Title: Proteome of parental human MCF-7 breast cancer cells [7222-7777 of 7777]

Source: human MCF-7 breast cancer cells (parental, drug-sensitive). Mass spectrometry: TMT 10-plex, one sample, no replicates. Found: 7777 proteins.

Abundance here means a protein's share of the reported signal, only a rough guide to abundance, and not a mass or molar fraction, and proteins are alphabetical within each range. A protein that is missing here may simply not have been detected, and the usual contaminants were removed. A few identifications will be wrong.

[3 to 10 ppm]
Symbol	Protein
ACTG1	Actin, cytoplasmic 2
ACVR1	Activin receptor type-1
ADAP1	Arf-GAP with dual PH domain-containing protein 1
ADCY3	Adenylate cyclase type 3
AGTRAP	Type-1 angiotensin II receptor-associated protein
AMDHD2	N-acetylglucosamine-6-phosphate deacetylase
ANKRD1	Ankyrin repeat domain-containing protein 1
ANKRD12	Ankyrin repeat domain-containing protein 12
ARL13B	ADP-ribosylation factor-like protein 13B
ARL2BP	ADP-ribosylation factor-like protein 2-binding protein
ASAP3	Arf-GAP with SH3 domain, ANK repeat and PH domain-containing protein 3
ASPHD1	Aspartate beta-hydroxylase domain-containing protein 1
BACE2	Beta-secretase 2
BAG4	BAG family molecular chaperone regulator 4
BHLHE40	Class E basic helix-loop-helix protein 40
BIN1	Myc box-dependent-interacting protein 1
BMP7	Bone morphogenetic protein 7
BNIP3L	BCL2/adenovirus E1B 19 kDa protein-interacting protein 3-like
BORCS7-ASMT	BLOC-1-related complex subunit 7
CARD14	Caspase recruitment domain-containing protein 14
CD82	CD82 antigen
CDK18	Cyclin-dependent kinase 18
CDK2AP1	Cyclin-dependent kinase 2-associated protein 1
CDKL5	Cyclin-dependent kinase-like 5
CENPS	Centromere protein S
CEP97	Centrosomal protein of 97 kDa
CFAP410	Cilia- and flagella-associated protein 410
CINP	Cyclin-dependent kinase 2-interacting protein
COL9A2	Collagen alpha-2(IX) chain
CRISP3	Cysteine-rich secretory protein 3
CSRP2	Cysteine and glycine-rich protein 2
CWF19L2	CWF19-like protein 2
DCDC2	Doublecortin domain-containing protein 2
DDX60L	Probable ATP-dependent RNA helicase DDX60-like
DENND11	DENN domain-containing protein 11
DENND4B	DENN domain-containing protein 4B
DFFB	DNA fragmentation factor subunit beta
DNAAF2	Protein kintoun
DSTYK	Dual serine/threonine and tyrosine protein kinase
EHF	ETS homologous factor
EXOC6B	Exocyst complex component 6B
FAM118A	Protein FAM118A
FBXL8	F-box/LRR-repeat protein 8
FBXW8	F-box/WD repeat-containing protein 8
FGD6	FYVE, RhoGEF and PH domain-containing protein 6
GALNT16	Polypeptide N-acetylgalactosaminyltransferase 16
GATAD1	GATA zinc finger domain-containing protein 1
GSPT2	Eukaryotic peptide chain release factor GTP-binding subunit ERF3B
HDAC8	Histone deacetylase 8
HOXC13	Homeobox protein Hox-C13
ICAM2	Intercellular adhesion molecule 2
IFI6	Interferon alpha-inducible protein 6
IFT25	Intraflagellar transport protein 25 homolog
INPP1	Inositol polyphosphate 1-phosphatase
ITGB6	Integrin beta
JUN	Transcription factor Jun
KAT5	Histone acetyltransferase KAT5
KCTD13	BTB/POZ domain-containing adapter for CUL3-mediated RhoA degradation protein 1
KIAA1109	Transmembrane protein KIAA1109
KIF18A	Kinesin-like protein KIF18A
KLHDC2	Kelch domain-containing protein 2
LCMT2	tRNA wybutosine-synthesizing protein 4
LIMCH1	LIM and calponin homology domains-containing protein 1
LOXL2	Lysyl oxidase homolog 2
LRRC45	Leucine-rich repeat-containing protein 45
LYZ	1,4-beta-N-acetylmuramidase C
MEIS1	Homeobox protein Meis1
MON1A	Vacuolar fusion protein MON1 homolog A
MSL2	E3 ubiquitin-protein ligase MSL2
MTCL1	Microtubule cross-linking factor 1
MYO1F	Unconventional myosin-If
NDEL1	Nuclear distribution protein nudE-like 1
NFATC1	Nuclear factor of-activated T-cells, cytoplasmic 1
OGFRL1	Opioid growth factor receptor-like protein 1
PACC1	Proton-activated chloride channel
PASK	PAS domain-containing serine/threonine-protein kinase
PBLD	Phenazine biosynthesis-like domain-containing protein
PCLO	Protein piccolo
PHACTR2	Phosphatase and actin regulator
PIGN	GPI ethanolamine phosphate transferase 1
PLAUR	Urokinase plasminogen activator surface receptor
PLEKHM2	Pleckstrin homology domain-containing family M member 2
PLEKHN1	Pleckstrin homology domain-containing family N member 1
POMGNT2	Protein O-linked-mannose beta-1,4-N-acetylglucosaminyltransferase 2
PPP1R15B	Protein phosphatase 1 regulatory subunit 15B
PPP1R16A	Protein phosphatase 1 regulatory subunit 16A
PRODH	Proline dehydrogenase 1, mitochondrial
PRSS21	Testisin
PSMG4	Proteasome assembly chaperone 4
PTEN	Phosphatidylinositol 3,4,5-trisphosphate 3-phosphatase and dual-specificity protein phosphatase PTEN
R3HCC1L	Coiled-coil domain-containing protein R3HCC1L
RABGAP1L	Rab GTPase-activating protein 1-like
RFWD3	E3 ubiquitin-protein ligase RFWD3
RGS12	Regulator of G-protein signaling 12
RNF168	E3 ubiquitin-protein ligase RNF168
RPS27AP5	40S ribosomal protein S27a
SELENON	Selenoprotein N
SEMA7A	Semaphorin-7A
SH3D19	SH3 domain-containing protein 19
SIRT6	NAD-dependent protein deacetylase sirtuin-6
SKP2	S-phase kinase-associated protein 2
SLC10A7	Sodium/bile acid cotransporter 7
SLC37A1	Glucose-6-phosphate exchanger SLC37A1
SLC43A3	Equilibrative nucleobase transporter 1
SLF1	SMC5-SMC6 complex localization factor protein 1
SLFN13	Schlafen family member 13
SMARCAL1	SWI/SNF-related matrix-associated actin-dependent regulator of chromatin subfamily A-like protein 1
SMPD1	Sphingomyelin phosphodiesterase
SNX11	Sorting nexin-11
SRR	Serine racemase
SULF1	Extracellular sulfatase Sulf-1
SZT2	KICSTOR complex protein SZT2
TAPT1	Transmembrane anterior posterior transformation protein 1 homolog
TFDP1	Transcription factor Dp-1
TIMM17A	Mitochondrial import inner membrane translocase subunit Tim17-A
TMCC3	Transmembrane and coiled-coil domain family 3, isoform CRA_c
TMEM120A	Transmembrane protein 120A
TMEM143	Transmembrane protein 143
TNFRSF1A	Tumor necrosis factor receptor superfamily member 1A
TNFRSF6B	Tumor necrosis factor receptor superfamily member 6B
TOB1	Protein Tob1
TPST1	Protein-tyrosine sulfotransferase 1
TRIM13	E3 ubiquitin-protein ligase TRIM13
UNKL	Putative E3 ubiquitin-protein ligase UNKL
USP54	Ubiquitin carboxyl-terminal hydrolase 54
WIPI1	WD repeat domain phosphoinositide-interacting protein 1
XBP1	X-box-binding protein 1
ZBED6	Zinc finger BED domain-containing protein 6
ZDHHC18	Palmitoyltransferase ZDHHC18
ZER1	Protein zer-1 homolog
ZNF250	Zinc finger protein 250
ZNF335	Zinc finger protein 335
ZNF770	Zinc finger protein 770

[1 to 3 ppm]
Gene	Name
A0A286YET3	GDP-D-glucose phosphorylase 1
A0A3B3ISS9	Somatotropin
ACSM3	Acyl-coenzyme A synthetase ACSM3, mitochondrial
ACTA1	Actin, alpha skeletal muscle
ACTMAP	Actin maturation protease
ACVR2A	Activin receptor type-2A
ADAT3	Probable inactive tRNA-specific adenosine deaminase-like protein 3
ADCY5	Adenylate cyclase type 5
ADGRG1	Adhesion G-protein coupled receptor G1
ADIPOR1	Adiponectin receptor protein 1
AFG1L	AFG1-like ATPase
AGO3	Protein argonaute-3
ALDH3A1	Aldehyde dehydrogenase, dimeric NADP-preferring
ALG11	GDP-Man:Man(3)GlcNAc(2)-PP-Dol alpha-1,2-mannosyltransferase
AMOT	Angiomotin
AMPH	Amphiphysin
ANKRD16	Ankyrin repeat domain-containing protein 16
ANKRD44	Serine/threonine-protein phosphatase 6 regulatory ankyrin repeat subunit B
ANKS1B	Ankyrin repeat and sterile alpha motif domain-containing protein 1B
ANTXR2	Anthrax toxin receptor
AP3M2	AP-3 complex subunit mu-2
APBB1IP	Amyloid beta A4 precursor protein-binding family B member 1-interacting protein
APEX2	DNA-(apurinic or apyrimidinic site) endonuclease 2
APOBEC3G	DNA dC->dU-editing enzyme APOBEC-3G
ARHGAP11A	Rho GTPase-activating protein 11A
ARHGAP44	Rho GTPase-activating protein 44
ARL4C	ADP-ribosylation factor-like protein 4C
ARMCX1	Armadillo repeat-containing X-linked protein 1
ARSK	Arylsulfatase K
ASB1	Ankyrin repeat and SOCS box protein 1
ATG13	Autophagy-related protein 13
ATL1	Atlastin-1
ATP8B2	Phospholipid-transporting ATPase ID
ATRIP	ATR-interacting protein
ATXN1L	Ataxin-1-like
BCAS4	Breast carcinoma-amplified sequence 4
BRAF	Serine/threonine-protein kinase B-raf
BST1	ADP-ribosyl cyclase/cyclic ADP-ribose hydrolase 2
C11orf54	Ester hydrolase C11orf54
C15orf39	Uncharacterized protein C15orf39
CA8	Carbonic anhydrase-related protein
CAMK1	Calcium/calmodulin-dependent protein kinase type 1
CASTOR2	Cytosolic arginine sensor for mTORC1 subunit 2
CCDC126	Coiled-coil domain-containing protein 126
CDK3	Cyclin-dependent kinase 3
CDKL3	Cyclin-dependent kinase-like 3
CDPF1	Cysteine-rich DPF motif domain-containing protein 1
CEBPD	CCAAT/enhancer-binding protein delta
CENPX	Centromere protein X
CEP164	Centrosomal protein of 164 kDa
CEP20	Centrosomal protein 20
CEP43	Centrosomal protein 43
CFAP298-TCP10L	CFAP298-TCP10L readthrough
CHFR	E3 ubiquitin-protein ligase CHFR
CHN1	N-chimaerin
CKS2	Cyclin-dependent kinases regulatory subunit 2
CLDN1	Claudin-1
CLK4	CLK4 protein
CLSPN	Claspin
CLTCL1	Clathrin heavy chain 2
CMIP	C-Maf-inducing protein
CNNM1	Metal transporter CNNM1
CORO2A	Coronin-2A
CPEB4	Cytoplasmic polyadenylation element-binding protein 4
CPVL	Probable serine carboxypeptidase CPVL
CRACDL	CRACD-like protein
CREBBP	CREB-binding protein
CSNK1E	Casein kinase I isoform epsilon
CSNK1G2	Casein kinase I isoform gamma-2
CTDSP1	Protein-serine/threonine phosphatase
CTNNBIP1	Beta-catenin-interacting protein 1
CTNND2	Catenin delta-2
CYB5D2	Neuferricin
CYB5R2	NADH-cytochrome b5 reductase 2
DAB2	Disabled homolog 2
DDX43	Probable ATP-dependent RNA helicase DDX43
DEPDC5	GATOR1 complex protein DEPDC5
DGCR6L	Protein DGCR6L
DGKQ	Diacylglycerol kinase theta
DPYSL4	Dihydropyrimidinase-related protein 4
DTWD2	tRNA-uridine aminocarboxypropyltransferase 2
DTX2	Probable E3 ubiquitin-protein ligase DTX2
DVL1P1	Putative segment polarity protein dishevelled homolog DVL1P1
DXO	Decapping and exoribonuclease protein
DYNC2LI1	Cytoplasmic dynein 2 light intermediate chain 1
E2F3	Transcription factor E2F3
E2F5	Transcription factor E2F5
EDEM1	ER degradation-enhancing alpha-mannosidase-like protein 1
EIF2AK1	Eukaryotic translation initiation factor 2-alpha kinase 1
ELAVL2	ELAV-like protein
EPDR1	Mammalian ependymin-related protein 1
EPHA7	Ephrin type-A receptor 7
ESPNL	Espin-like protein
FAM171A2	Protein FAM171A2
FAM193B	Protein FAM193B
FBXL2	F-box/LRR-repeat protein 2
FBXL3	F-box/LRR-repeat protein 3
FBXO2	F-box only protein 2
FGF13	Fibroblast growth factor 13
FHIP2B	FHF complex subunit HOOK-interacting protein 2B
FHL3	Four and a half LIM domains protein 3
FKBP7	Peptidyl-prolyl cis-trans isomerase FKBP7
FN3K	Fructosamine-3-kinase
FRAS1	Extracellular matrix organizing protein FRAS1
GALNT11	Polypeptide N-acetylgalactosaminyltransferase 11
GAS2L1	GAS2-like protein 1
GCNT1	Beta-1,3-galactosyl-O-glycosyl-glycoprotein beta-1,6-N-acetylglucosaminyltransferase
GID4	Glucose-induced degradation protein 4 homolog
GLRX2	Glutaredoxin-2, mitochondrial
GMEB1	Glucocorticoid modulatory element-binding protein 1
GMFG	Glia maturation factor gamma
GNB3	Guanine nucleotide-binding protein G(I)/G(S)/G(T) subunit beta-3
GPCPD1	Glycerophosphocholine phosphodiesterase GPCPD1
GPN1	GPN-loop GTPase 1
GPN2	GPN-loop GTPase 2
GPRASP2	G-protein coupled receptor-associated sorting protein 2
GRAMD2B	GRAM domain-containing protein 2B
GSDME	Gasdermin-E
GSTM4	Glutathione S-transferase Mu 4
GSTT1	Glutathione S-transferase theta-1
GTF2A1	Transcription initiation factor IIA subunit 1
H3BUI4	Transmembrane protein 170A
HAUS2	HAUS augmin-like complex subunit 2
HBP1	HMG box-containing protein 1
HENMT1	HEN1 methyltransferase homolog 1
HERC6	Probable E3 ubiquitin-protein ligase HERC6
HEXIM2	Protein HEXIM2
HJURP	Holliday junction recognition protein
HLA-B	HLA class I histocompatibility antigen, B alpha chain
HLA-DRA	HLA class II histocompatibility antigen, DR alpha chain
HNRNPCL1	Heterogeneous nuclear ribonucleoprotein C-like 1
HOXB9	Homeobox protein Hox-B9
HS6ST2	Heparan-sulfate 6-O-sulfotransferase 2
HSPA1L	Heat shock 70 kDa protein 1-like
HYCC1	Hyccin
IFNAR1	Interferon alpha/beta receptor 1
IFT22	Intraflagellar transport protein 22 homolog
IMPA2	Inositol monophosphatase 2
INTS6L	DEAD/H (Asp-Glu-Ala-Asp/His) box polypeptide 26B, isoform CRA_b
IQGAP2	Ras GTPase-activating-like protein IQGAP2
JAK2	Tyrosine-protein kinase JAK2
JRKL	Jerky protein homolog-like
KATNAL1	Katanin p60 ATPase-containing subunit A-like 1
KDR	Vascular endothelial growth factor receptor 2
KLHL36	Kelch-like protein 36
KMT2E	Inactive histone-lysine N-methyltransferase 2E
KPNA5	Importin subunit alpha-6
KRTCAP3	Keratinocyte-associated protein 3
L3MBTL3	Lethal(3)malignant brain tumor-like protein 3
LAMTOR5	Late endosomal/lysosomal adaptor and MAPK and MTOR activator 5
LARP1B	La-related protein 1B
LMBR1	Limb region 1 protein homolog
LPL	Lipoprotein lipase
LRIG1	Leucine-rich repeats and immunoglobulin-like domains protein 1
LRP8	Low-density lipoprotein receptor-related protein 8
LRR1	Leucine-rich repeat protein 1
LURAP1L	Leucine rich adaptor protein 1-like
LYSMD1	LysM and putative peptidoglycan-binding domain-containing protein 1
MAF1	Repressor of RNA polymerase III transcription MAF1
MAFF	Transcription factor MafF
MALT1	Mucosa-associated lymphoid tissue lymphoma translocation protein 1
MANEA	Glycoprotein endo-alpha-1,2-mannosidase
MAP4K2	Mitogen-activated protein kinase kinase kinase kinase 2
MAST2	Non-specific serine/threonine protein kinase
MBD6	Methyl-CpG-binding domain protein 6
MCM9	DNA helicase MCM9
MED19	Mediator of RNA polymerase II transcription subunit 19
MEIOC	Meiosis-specific coiled-coil domain-containing protein MEIOC
MEX3B	RNA-binding protein MEX3B
MEX3C	RNA-binding E3 ubiquitin-protein ligase MEX3C
MEX3D	RNA-binding protein MEX3D
MOCS2	Molybdopterin synthase catalytic subunit
MOSPD3	Motile sperm domain-containing protein 3
MSI1	RNA-binding protein Musashi homolog 1
MST1R	Macrophage-stimulating protein receptor
MTBP	Mdm2-binding protein
MTHFR	Methylenetetrahydrofolate reductase
MTSS2	Protein MTSS 2
MUC16	Mucin-16
MX1	Interferon-induced GTP-binding protein Mx1
MYL9	Myosin regulatory light polypeptide 9
MYO1G	Unconventional myosin-Ig
N4BP2L2	NEDD4-binding protein 2-like 2
NACA4P	Putative nascent polypeptide-associated complex subunit alpha-like protein
NBDY	Negative regulator of P-body association
NCALD	Neurocalcin-delta
NDRG2	Protein NDRG2
NFYA	Nuclear transcription factor Y subunit alpha
NISCH	Nischarin
NOMO2	BOS complex subunit NOMO2
NOXA1	NADPH oxidase activator 1
NUDT18	8-oxo-dGDP phosphatase NUDT18
OGDHL	2-oxoglutarate dehydrogenase-like, mitochondrial
OSBPL6	Oxysterol-binding protein-related protein 6
OSMR	Oncostatin-M-specific receptor subunit beta
OTULINL	Inactive ubiquitin thioesterase OTULINL
PABPC3	Polyadenylate-binding protein 3
PALD1	Paladin
PANK1	Pantothenate kinase 1
PCBP3	Poly(rC)-binding protein 3
PCDHA11	Protocadherin alpha-11
PCDHB13	Protocadherin beta-13
PCSK1N	ProSAAS
PDCD7	Programmed cell death protein 7
PDCL	Phosducin-like protein
PDE3B	cGMP-inhibited 3',5'-cyclic phosphodiesterase 3B
PDE4D	Phosphodiesterase
PDLIM3	PDZ and LIM domain protein 3
PEX7	Peroxisomal targeting signal 2 receptor
PGM5	Phosphoglucomutase-like protein 5
PHF20	PHD finger protein 20
PHLDA1	Pleckstrin homology-like domain family A member 1
PIAS1	E3 SUMO-protein ligase PIAS1
PIAS3	E3 SUMO-protein ligase PIAS3
PIKFYVE	1-phosphatidylinositol 3-phosphate 5-kinase
PKNOX1	Homeobox protein PKNOX1
PLEKHG4	Puratrophin-1
PLPP3	Phospholipid phosphatase 3
PNPLA4	Patatin-like phospholipase domain-containing protein 4
POC1B	POC1 centriolar protein homolog B
POC5	Centrosomal protein POC5
POLH	DNA polymerase eta
POLR3K	DNA-directed RNA polymerase III subunit RPC10
POMP	Proteasome maturation protein
POT1	Protection of telomeres protein 1
PPFIA4	Liprin-alpha-4
PPP2R3A	Serine/threonine-protein phosphatase 2A regulatory subunit B'' subunit alpha
PRICKLE3	Prickle planar cell polarity protein 3
PRKAB1	5'-AMP-activated protein kinase subunit beta-1
PRKAB2	5'-AMP-activated protein kinase subunit beta-2
PRKCE	Protein kinase C epsilon type
PRKD3	Serine/threonine-protein kinase D3
PRMT7	Protein arginine N-methyltransferase 7
PRPF40B	PRP40 pre-mRNA processing factor 40 homolog B (Yeast), isoform CRA_a
PRR15L	Proline-rich protein 15-like protein
PTOV1	Prostate tumor-overexpressed gene 1 protein
PTPRD	Receptor-type tyrosine-protein phosphatase delta
PTPRM	Receptor-type tyrosine-protein phosphatase mu
PYROXD1	Pyridine nucleotide-disulfide oxidoreductase domain-containing protein 1
RAB11A	Ras-related protein Rab-11A
RAB19	Ras-related protein Rab-19
RAB20	Ras-related protein Rab-20
RAB9B	Ras-related protein Rab-9B
RAC3	Ras-related C3 botulinum toxin substrate 3
RAPGEF1	Rap guanine nucleotide exchange factor 1
RBM46	Probable RNA-binding protein 46
RC3H2	Roquin-2
RCCD1	RCC1 domain-containing protein 1
RCN3	Reticulocalbin-3
RELB	Transcription factor RelB
RFXANK	DNA-binding protein RFXANK
RHPN1	Rhophilin-1
RNF146	E3 ubiquitin-protein ligase RNF146
RNF41	E3 ubiquitin-protein ligase NRDP1
RNLS	Renalase
RRAGB	Ras-related GTP-binding protein B
RUFY3	Protein RUFY3
RUNDC3B	RUN domain-containing protein 3B
RUSC2	AP-4 complex accessory subunit RUSC2
SARDH	Sarcosine dehydrogenase, mitochondrial
SEMA3D	Semaphorin-3D
SEPTIN3	Neuronal-specific septin-3
SERGEF	Secretion-regulating guanine nucleotide exchange factor
SESN2	Sestrin-2
SGK3	Serine/threonine-protein kinase Sgk3
SH3BP2	SH3 domain-binding protein 2
SHFL	Shiftless antiviral inhibitor of ribosomal frameshifting protein
SHPRH	E3 ubiquitin-protein ligase SHPRH
SHROOM2	Protein Shroom2
SIPA1	Signal-induced proliferation-associated protein 1
SLC25A23	Mitochondrial adenyl nucleotide antiporter SLC25A23
SLC2A6	Solute carrier family 2, facilitated glucose transporter member 6
SLC39A1	Zinc transporter ZIP1
SMC1B	Structural maintenance of chromosomes protein 1B
SNAPC2	snRNA-activating protein complex subunit 2
SNAPC3	snRNA-activating protein complex subunit 3
SPTB	Spectrin beta chain, erythrocytic
SRF	Serum response factor
SSBP2	Single-stranded DNA-binding protein 2
SSBP3	Single-stranded DNA-binding protein 3
STK17A	Serine/threonine-protein kinase 17A
STMN3	Stathmin-3
STN1	CST complex subunit STN1
STON1-GTF2A1L	STON1-GTF2A1L readthrough
SUFU	Suppressor of fused homolog
SYNE3	Nesprin-3
TBC1D8B	TBC1 domain family member 8B
TCEANC2	Transcription elongation factor A N-terminal and central domain-containing protein 2
TCF3	Transcription factor E2-alpha
TENT5A	Terminal nucleotidyltransferase 5A
TFEC	Transcription factor EC
TGIF2	Homeobox protein TGIF2
TMEM106C	Transmembrane protein 106C
TMEM115	Transmembrane protein 115
TMEM134	Transmembrane protein 134
TMEM184A	Transmembrane protein 184A
TMEM248	Transmembrane protein 248
TMEM94	Transmembrane protein 94
TMOD2	Tropomodulin-2
TNC	Tenascin
TNRC6B	Trinucleotide repeat-containing gene 6B protein
TRIB3	Tribbles homolog 3
TRIM5	Tripartite motif-containing protein 5
TSEN15	tRNA-splicing endonuclease subunit Sen15
TSTD2	Thiosulfate sulfurtransferase/rhodanese-like domain-containing protein 2
TUBAL3	Tubulin alpha chain-like 3
TUBB1	Tubulin beta-1 chain
TUBB8	Tubulin beta-8 chain
TUBGCP6	Gamma-tubulin complex component 6
TYW3	tRNA wybutosine-synthesizing protein 3 homolog
UBE3B	HECT-type E3 ubiquitin transferase
UBE3D	E3 ubiquitin-protein ligase E3D
UNC119	Protein unc-119 homolog A
USP53	Ubiquitin carboxyl-terminal hydrolase 53
VAMP2	Synaptobrevin-2
VAMP4	Vesicle-associated membrane protein 4
WASHC2A	WASH complex subunit 2A
WDFY2	WD repeat and FYVE domain-containing protein 2
WDR19	WD repeat-containing protein 19
WDR24	GATOR complex protein WDR24
WDR25	WD repeat-containing protein 25
WNK3	Serine/threonine-protein kinase WNK3
WWC2	Protein WWC2
YY1AP1	YY1-associated protein 1
ZBTB38	Zinc finger and BTB domain-containing protein 38
ZC3H12A	Endoribonuclease ZC3H12A
ZDHHC4	Palmitoyltransferase ZDHHC4
ZFHX4	Zinc finger homeobox protein 4
ZNF131	Zinc finger protein 131
ZNF16	Zinc finger protein 16
ZNF184	Zinc finger protein 184
ZNF28	Zinc finger protein 28
ZNF317	Zinc finger protein 317
ZNF324	ZNF324 protein
ZNF337	Zinc finger protein 337
ZNF362	Zinc finger protein 362
ZNF436	Zinc finger protein 436
ZNF483	Zinc finger protein 483
ZNF567	Zinc finger protein 567
ZNF587	Zinc finger protein 587
ZNF688	Zinc finger protein 688
ZNF805	Zinc finger protein 805
ZNF814	Zinc finger protein 814
ZNF823	Zinc finger protein 823
ZNF827	Zinc finger protein 827
ZNF880	Zinc finger protein 880
ZRANB3	DNA annealing helicase and endonuclease ZRANB3

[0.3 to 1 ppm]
Gene	Protein name
A0A1B0GUL7	Protein kinase domain-containing protein
AP5M1	AP-5 complex subunit mu-1
APC	Adenomatous polyposis coli protein
ARHGAP33	Rho GTPase-activating protein 33
ATP8B3	Phospholipid-transporting ATPase IK
BCL6	B-cell lymphoma 6 protein
C16orf74	Uncharacterized protein C16orf74
C7orf25	UPF0415 protein C7orf25
CADM1	Cell adhesion molecule 1
CHD5	Chromodomain-helicase-DNA-binding protein 5
CHURC1	Protein Churchill
CNKSR3	Connector enhancer of kinase suppressor of ras 3
CRY2	Cryptochrome-2
DGKD	Diacylglycerol kinase delta
DUSP14	Dual specificity protein phosphatase 14
DYNC2I1	Cytoplasmic dynein 2 intermediate chain 1
EIF4EBP2	Eukaryotic translation initiation factor 4E-binding protein 2
ENO3	Beta-enolase
FAHD2B	Oxaloacetate tautomerase FAHD2B, mitochondrial
FBXO9	F-box only protein 9
FBXW5	F-box/WD repeat-containing protein 5
FKTN	Ribitol-5-phosphate transferase
FLRT2	Leucine-rich repeat transmembrane protein FLRT2
FSTL1	Follistatin-related protein 1
GMPR	GMP reductase 1
IGSF9	Protein turtle homolog A
INPP5J	Phosphatidylinositol 4,5-bisphosphate 5-phosphatase A
KHDRBS2	KH domain-containing, RNA-binding, signal transduction-associated protein 2
MAP2K5	Dual specificity mitogen-activated protein kinase kinase 5
MARK1	Serine/threonine-protein kinase MARK1
MARK4	MAP/microtubule affinity-regulating kinase 4
MCM8	DNA helicase MCM8
ME3	Malic enzyme
MID2	Probable E3 ubiquitin-protein ligase MID2
MPLKIP	M-phase-specific PLK1-interacting protein
MSL3B	MSL complex subunit 3B
MTERF2	Transcription termination factor 2, mitochondrial
MUC5AC	Mucin-5AC
MYH11	Myosin-11
NCKAP5L	Nck-associated protein 5-like
NFATC3	Nuclear factor of-activated T-cells, cytoplasmic 3
NPDC1	Neural proliferation differentiation and control protein 1
PDE1C	Dual specificity calcium/calmodulin-dependent 3',5'-cyclic nucleotide phosphodiesterase 1C
PI4KAP2	Putative phosphatidylinositol 4-kinase alpha-like protein P2
PKLR	Pyruvate kinase PKLR
PNMA8A	Paraneoplastic antigen-like protein 8A
PNPLA7	Patatin-like phospholipase domain-containing protein 7
PPFIBP2	Liprin-beta-2
PPIAL4C	Peptidyl-prolyl cis-trans isomerase A-like 4C
RAB3IL1	Guanine nucleotide exchange factor for Rab-3A
RAD51B	DNA repair protein RAD51 homolog 2
RAP1GAP2	Rap1 GTPase-activating protein 2
RASSF1	Ras association domain-containing protein 1
RFFL	E3 ubiquitin-protein ligase rififylin
RFLNB	Refilin-B
RGS19	Regulator of G-protein signaling 19
SFR1	Swi5-dependent recombination DNA repair protein 1 homolog
SLC25A52	Mitochondrial nicotinamide adenine dinucleotide transporter SLC25A52
SLFN11	Schlafen family member 11
TAF4B	Transcription initiation factor TFIID subunit 4B
TAGLN3	Transgelin-3
TMEM67	Meckelin
UBE2L6	Ubiquitin/ISG15-conjugating enzyme E2 L6
XPA	DNA repair protein complementing XP-A cells
YAF2	YY1-associated factor 2
ZFPM1	Zinc finger protein ZFPM1
ZMIZ2	Zinc finger MIZ domain-containing protein 2
ZNF202	Zinc finger protein 202
ZNF268	Zinc finger protein 268
ZNF682	ZNF682 protein
ZNF782	Zinc finger protein 782
ZNRF2	E3 ubiquitin-protein ligase ZNRF2
ZSCAN25	Zinc finger and SCAN domain-containing protein 25

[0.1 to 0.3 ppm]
Gene name	Description
FAM193A	Protein FAM193A
PIP4P2	Type 2 phosphatidylinositol 4,5-bisphosphate 4-phosphatase
TRIM38	E3 ubiquitin-protein ligase TRIM38